Macaca fascicularis GSKIP, GSK3-beta interaction protein

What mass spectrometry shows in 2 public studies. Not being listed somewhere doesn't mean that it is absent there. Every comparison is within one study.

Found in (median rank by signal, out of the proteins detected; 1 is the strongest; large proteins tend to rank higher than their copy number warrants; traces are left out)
• cerebral cortex | #3500 of 5300 (1 study)
• spinal cord | #3500 of 5200 (1 study)

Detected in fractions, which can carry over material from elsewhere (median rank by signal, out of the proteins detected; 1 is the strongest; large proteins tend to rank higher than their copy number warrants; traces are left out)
• cerebral cortex, synaptosomes | #2200 of 7900 (1 study)